Title: CG8258 CCT-theta in Drosophila melanogaster

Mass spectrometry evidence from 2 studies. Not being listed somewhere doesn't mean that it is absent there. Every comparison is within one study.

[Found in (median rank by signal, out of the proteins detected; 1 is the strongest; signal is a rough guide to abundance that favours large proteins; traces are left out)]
* whole body — no. 220 of 3100 (1 study)
* male accessory gland — no. 560 of 1500 (1 study)
* female reproductive tract — no. 890 of 1700 (1 study)